== Nidogen 1 (NID1) in Equus caballus [A0A9L0SB75] ==

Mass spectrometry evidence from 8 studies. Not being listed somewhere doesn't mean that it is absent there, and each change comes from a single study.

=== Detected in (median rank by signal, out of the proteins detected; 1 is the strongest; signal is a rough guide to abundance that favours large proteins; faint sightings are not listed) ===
• left ventricle | rank 360 of 3600 (2 studies, 330 to 380)
• right ventricle | rank 450 of 4600 (1 study)
• common digital extensor tendon | rank 480 of 3800 (1 study)
• superficial digital flexor tendon | rank 560 of 4600 (1 study)
• deep digital flexor tendon | rank 530 of 3900 (1 study)
• left atrium | rank 560 of 3100 (3 studies, 430 to 770)
• right atrium | rank 670 of 3900 (2 studies, 660 to 680)
• dental pulp | rank 470 of 880 (1 study)

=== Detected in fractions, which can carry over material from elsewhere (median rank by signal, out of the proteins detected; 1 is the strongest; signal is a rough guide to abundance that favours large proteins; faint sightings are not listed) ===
• myofibroblasts, culture medium | rank 130 of 610 (1 study)
• co-culture, culture medium | rank 130 of 600 (1 study)
• superficial digital flexor tendon, interfascicular matrix | rank 110 of 370 (1 study)
• blood plasma, depleted of abundant proteins | rank 190 of 930 (1 study)